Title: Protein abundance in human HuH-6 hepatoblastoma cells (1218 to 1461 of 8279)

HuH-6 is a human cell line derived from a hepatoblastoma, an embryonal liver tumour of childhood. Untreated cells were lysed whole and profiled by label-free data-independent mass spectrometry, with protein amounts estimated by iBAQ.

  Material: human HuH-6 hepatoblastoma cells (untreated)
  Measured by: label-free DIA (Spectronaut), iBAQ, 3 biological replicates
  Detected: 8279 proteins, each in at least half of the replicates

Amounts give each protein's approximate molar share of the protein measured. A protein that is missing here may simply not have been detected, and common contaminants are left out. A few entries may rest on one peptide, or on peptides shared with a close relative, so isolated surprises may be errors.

symbol	protein	abundance (ppm)
COPS8	COP9 signalosome complex subunit 8	81
PAFAH1B1	Platelet-activating factor acetylhydrolase IB subunit beta	81
LAMC1	Laminin subunit gamma-1	81
ABCD3	ATP-binding cassette sub-family D member 3	81
TMOD3	Tropomodulin-3	80
SCP2	Sterol carrier protein 2	80
IARS2	Isoleucine--tRNA ligase, mitochondrial	80
SBDS	Ribosome maturation protein SBDS	80
TMX2	Thioredoxin-related transmembrane protein 2	80
MRPL23	Large ribosomal subunit protein uL23m	80
ARL3	ADP-ribosylation factor-like protein 3	80
ANKRD40	Ankyrin repeat domain-containing protein 40	80
CTSL	Procathepsin L	80
CLNS1A	Methylosome subunit pICln	80
SRSF5	Serine/arginine-rich splicing factor 5	80
ABCF1	ATP-binding cassette sub-family F member 1	80
MOGS	Mannosyl-oligosaccharide glucosidase	79
CRABP2	Cellular retinoic acid-binding protein 2	79
LGALS2	Galectin-2	79
PLEK	Pleckstrin	79
ADD3	Gamma-adducin	79
MRPL13	Large ribosomal subunit protein uL13m	79
MRPL11	Large ribosomal subunit protein uL11m	79
EMD	Emerin	79
MTHFSD	Methenyltetrahydrofolate synthase domain-containing protein	79
VPS29	Vacuolar protein sorting-associated protein 29	79
NTMT1	N-terminal Xaa-Pro-Lys N-methyltransferase 1	78
LSM2	U6 snRNA-associated Sm-like protein LSm2	78
ALDH9A1	4-trimethylaminobutyraldehyde dehydrogenase	78
DDX46	Probable ATP-dependent RNA helicase DDX46	78
RALA	Ras-related protein Ral-A	78
EIF2AK2	Interferon-induced, double-stranded RNA-activated protein kinase	78
TMEM123	Porimin	78
DDX27	Probable ATP-dependent RNA helicase DDX27	78
ALDH3A2	Aldehyde dehydrogenase family 3 member A2	77
PNN	Pinin	77
JPT1	Jupiter microtubule associated homolog 1	77
CD2BP2	CD2 antigen cytoplasmic tail-binding protein 2	77
ACTR1A	Alpha-centractin	77
CLTB	Clathrin light chain B	77
ERGIC1	Endoplasmic reticulum-Golgi intermediate compartment protein 1	77
CDC5L	Cell division cycle 5-like protein	77
IDH3A	Isocitrate dehydrogenase [NAD] subunit alpha, mitochondrial	77
PRPF8	Pre-mRNA-processing-splicing factor 8	77
CTNND1	Catenin delta-1	77
SHTN1	Shootin-1	77
POLDIP2	Polymerase delta-interacting protein 2	76
DMTN	Dematin	76
SPCS3	Signal peptidase complex subunit 3	76
MGST1	Microsomal glutathione S-transferase 1	76
CDH17	Cadherin-17	76
TOMM40	Mitochondrial import receptor subunit TOM40 homolog	76
ECI1	Enoyl-CoA delta isomerase 1, mitochondrial	76
MIX23	Protein MIX23	76
PRR15	Proline-rich protein 15	76
L1RE1	LINE-1 retrotransposable element ORF1 protein	76
ZNF207	BUB3-interacting and GLEBS motif-containing protein ZNF207	76
GALE	UDP-glucose 4-epimerase	76
GMPPB	Mannose-1-phosphate guanylyltransferase catalytic subunit beta	75
MRPL15	Large ribosomal subunit protein uL15m	75
TMED2	Transmembrane emp24 domain-containing protein 2	75
DBN1	Drebrin	75
SRP68	Signal recognition particle subunit SRP68	75
TJP2	Tight junction protein 2	75
AP2B1	AP-2 complex subunit beta	75
DNAJC9	DnaJ homolog subfamily C member 9	75
CMC1	COX assembly mitochondrial protein homolog	75
PFAS	Phosphoribosylformylglycinamidine synthase	75
ACY1	Aminoacylase-1	75
VARS1	Valine--tRNA ligase	75
COLGALT1	Procollagen galactosyltransferase 1	75
DENR	Density-regulated protein	75
LARP4	La-related protein 4	75
MYOF	Myoferlin	74
TTLL12	Tubulin--tyrosine ligase-like protein 12	74
EIF5B	Eukaryotic translation initiation factor 5B	74
GRB2	Growth factor receptor-bound protein 2	74
NPM3	Nucleoplasmin-3	74
UBE2Z	Ubiquitin-conjugating enzyme E2 Z	74
PLOD1	Procollagen-lysine,2-oxoglutarate 5-dioxygenase 1	74
PRMT5	Protein arginine N-methyltransferase 5	74
LSM8	U6 snRNA-associated Sm-like protein LSm8	74
LPP	Lipoma-preferred partner	74
CTNNBL1	Beta-catenin-like protein 1	74
CCDC25	Coiled-coil domain-containing protein 25	74
USO1	General vesicular transport factor p115	74
ARHGAP1	Rho GTPase-activating protein 1	74
SUMF2	Inactive C-alpha-formylglycine-generating enzyme 2	73
PNPO	Pyridoxine-5'-phosphate oxidase	73
TIAL1	Nucleolysin TIAR	73
SOD2	Superoxide dismutase [Mn], mitochondrial	73
TCERG1	Transcription elongation regulator 1	73
GALK1	Galactokinase	73
BUD31	Protein BUD31 homolog	73
KGD4	Alpha-ketoglutarate dehydrogenase component 4	73
SNW1	SNW domain-containing protein 1	73
PON2	Serum paraoxonase/arylesterase 2	73
PMPCA	Mitochondrial-processing peptidase subunit alpha	73
SMS	Spermine synthase	73
HDHD3	Haloacid dehalogenase-like hydrolase domain-containing protein 3	72
NUDT16	U8 snoRNA-decapping enzyme	72
ANP32E	Acidic leucine-rich nuclear phosphoprotein 32 family member E	72
GSTA2	Glutathione S-transferase A2	72
GFM1	Elongation factor G, mitochondrial	72
PMPCB	Mitochondrial-processing peptidase subunit beta	72
SF3A2	Splicing factor 3A subunit 2	72
ARF5	ADP-ribosylation factor 5	72
NUP43	Nucleoporin Nup43	71
WBP11	WW domain-binding protein 11	71
NAT10	RNA cytidine acetyltransferase	71
DDX18	ATP-dependent RNA helicase DDX18	71
TK1	Thymidine kinase, cytosolic	71
GAR1	H/ACA ribonucleoprotein complex subunit 1	71
NSF	Vesicle-fusing ATPase	71
VBP1	Prefoldin subunit 3	71
COQ6	Ubiquinone biosynthesis monooxygenase COQ6, mitochondrial	71
MRPL58	Large ribosomal subunit protein mL62	71
EMC7	Endoplasmic reticulum membrane protein complex subunit 7	71
NAMPT	Nicotinamide phosphoribosyltransferase	71
CCDC6	Coiled-coil domain-containing protein 6	71
MRPS17	Small ribosomal subunit protein uS17m	71
LSS	Lanosterol synthase	70
MRPL43	Large ribosomal subunit protein mL43	70
MRPL24	Large ribosomal subunit protein uL24m	70
SEPHS1	Selenide, water dikinase 1	70
GPS1	COP9 signalosome complex subunit 1	70
SEC61A1	Protein transport protein Sec61 subunit alpha isoform 1	70
TMED5	Transmembrane emp24 domain-containing protein 5	70
CLINT1	Clathrin interactor 1	70
CPPED1	Serine/threonine-protein phosphatase CPPED1	70
MYBBP1A	Myb-binding protein 1A	70
GCN1	Stalled ribosome sensor GCN1	70
RPA3	Replication protein A 14 kDa subunit	70
GPD2	Glycerol-3-phosphate dehydrogenase, mitochondrial	70
NHP2	H/ACA ribonucleoprotein complex subunit 2	70
CPSF7	Cleavage and polyadenylation specificity factor subunit 7	70
LARP1	La-related protein 1	69
DDX42	ATP-dependent RNA helicase DDX42	69
NOL7	U3 small nucleolar RNA-associated protein NOL7	69
BCLAF1	Bcl-2-associated transcription factor 1	69
NDUFV1	NADH dehydrogenase [ubiquinone] flavoprotein 1, mitochondrial	69
HMGA2	High mobility group protein HMGI-C	69
MRPS22	Small ribosomal subunit protein mS22	69
UBA2	SUMO-activating enzyme subunit 2	69
LAMB1	Laminin subunit beta-1	69
MACROH2A2	Core histone macro-H2A.2	69
REEP6	Receptor expression-enhancing protein 6	69
NUP93	Nuclear pore complex protein Nup93	68
NDUFA13	NADH dehydrogenase [ubiquinone] 1 alpha subcomplex subunit 13	68
STT3B	Dolichyl-diphosphooligosaccharide--protein glycosyltransferase subunit STT3B	68
REEP5	Receptor expression-enhancing protein 5	68
TMED4	Transmembrane emp24 domain-containing protein 4	68
ATP6V1G1	V-type proton ATPase subunit G 1	68
SRC	Proto-oncogene tyrosine-protein kinase Src	68
TUBA1C	Tubulin alpha-1C chain	68
YRDC	Threonylcarbamoyl-AMP synthase	68
TXNDC9	Thioredoxin domain-containing protein 9	68
VPS4B	Vacuolar protein sorting-associated protein 4B	68
YTHDF3	YTH domain-containing family protein 3	67
SDF4	45 kDa calcium-binding protein	67
CARS1	Cysteine--tRNA ligase, cytoplasmic	67
RPS27A	Ubiquitin-ribosomal protein eS31 fusion protein	67
SNRPB2	U2 small nuclear ribonucleoprotein B''	67
UQCR10	Cytochrome b-c1 complex subunit 9	67
GDF15	Growth/differentiation factor 15	67
CPNE3	Copine-3	67
DYNC1LI1	Cytoplasmic dynein 1 light intermediate chain 1	67
NUDCD1	NudC domain-containing protein 1	67
ARPC5L	Actin-related protein 2/3 complex subunit 5-like protein	67
BRIX1	Ribosome biogenesis protein BRX1 homolog	67
PGP	Glycerol-3-phosphate phosphatase	67
ENY2	Transcription and mRNA export factor ENY2	67
PARD6B	Partitioning defective 6 homolog beta	67
MSH2	DNA mismatch repair protein Msh2	66
LSM7	U6 snRNA-associated Sm-like protein LSm7	66
MBD1	Methyl-CpG-binding domain protein 1	66
FBXO2	F-box only protein 2	66
SMC2	Structural maintenance of chromosomes protein 2	66
CSRP2	Cysteine and glycine-rich protein 2	66
H1-10	Histone H1.10	66
SCO1	Protein SCO1 homolog, mitochondrial	66
CISD2	CDGSH iron-sulfur domain-containing protein 2	66
TPRG1L	Tumor protein p63-regulated gene 1-like protein	66
IQGAP2	Ras GTPase-activating-like protein IQGAP2	66
GET4	Golgi to ER traffic protein 4 homolog	66
PHF5A	PHD finger-like domain-containing protein 5A	66
ATP5MJ	ATP synthase F(0) complex subunit j, mitochondrial	66
PPP1R7	Protein phosphatase 1 regulatory subunit 7	66
DAP3	Small ribosomal subunit protein mS29	66
POLR2K	DNA-directed RNA polymerases I, II, and III subunit RPABC4	66
LCP1	Plastin-2	65
PDXDC1	Pyridoxal-dependent decarboxylase domain-containing protein 1	65
EHD1	EH domain-containing protein 1	65
GNAS	Guanine nucleotide-binding protein G(s) subunit alpha isoforms short	65
RAB9A	Ras-related protein Rab-9A	65
CSNK2A2	Casein kinase II subunit alpha'	65
NDUFA8	NADH dehydrogenase [ubiquinone] 1 alpha subcomplex subunit 8	65
HAS1	Hyaluronan synthase 1	64
ABCF2	ATP-binding cassette sub-family F member 2	64
POLR2L	DNA-directed RNA polymerases I, II, and III subunit RPABC5	64
P4HA2	Prolyl 4-hydroxylase subunit alpha-2	64
HP1BP3	Heterochromatin protein 1-binding protein 3	64
NIP7	60S ribosome subunit biogenesis protein NIP7 homolog	64
UBL4A	Ubiquitin-like protein 4A	64
PCYOX1	Prenylcysteine oxidase 1	64
ISOC1	Isochorismatase domain-containing protein 1	64
LUC7L	Putative RNA-binding protein Luc7-like 1	64
SMU1	WD40 repeat-containing protein SMU1	64
DAZAP1	DAZ-associated protein 1	64
RRM2	Ribonucleoside-diphosphate reductase subunit M2	64
DUSP3	Dual specificity protein phosphatase 3	64
SCCPDH	Saccharopine dehydrogenase-like oxidoreductase	64
AGFG1	Arf-GAP domain and FG repeat-containing protein 1	63
PKP3	Plakophilin-3	63
ORMDL2	ORM1-like protein 2	63
NUP50	Nuclear pore complex protein Nup50	63
FBLIM1	Filamin-binding LIM protein 1	63
GGH	Gamma-glutamyl hydrolase	63
GNB1	Guanine nucleotide-binding protein G(I)/G(S)/G(T) subunit beta-1	63
IDH3B	Isocitrate dehydrogenase [NAD] subunit beta, mitochondrial	63
AK6	Adenylate kinase isoenzyme 6	63
HAT1	Histone acetyltransferase type B catalytic subunit	63
BCL2L1	Bcl-2-like protein 1	63
POLDIP3	Polymerase delta-interacting protein 3	63
SMN1	Survival motor neuron protein	62
HIP1R	Huntingtin-interacting protein 1-related protein	62
IER3IP1	Immediate early response 3-interacting protein 1	62
PAPSS1	Bifunctional 3'-phosphoadenosine 5'-phosphosulfate synthase 1	62
AP1M1	AP-1 complex subunit mu-1	62
UBXN7	UBX domain-containing protein 7	62
AP3S1	AP-3 complex subunit sigma-1	62
CELF1	CUGBP Elav-like family member 1	62
DUT	Deoxyuridine 5'-triphosphate nucleotidohydrolase, mitochondrial	62
TUBB4A	Tubulin beta-4A chain	62
DDI2	Protein DDI1 homolog 2	62
TIPRL	TIP41-like protein	62
ACSL3	Fatty acid CoA ligase Acsl3	62
USP7	Ubiquitin carboxyl-terminal hydrolase 7	61
NUP37	Nucleoporin Nup37	61
NDRG1	Protein NDRG1	61
POLA1	DNA polymerase alpha catalytic subunit	61
NDUFS5	NADH dehydrogenase [ubiquinone] iron-sulfur protein 5	61
RAD50	DNA repair protein RAD50	61
TPX2	Targeting protein for Xklp2	61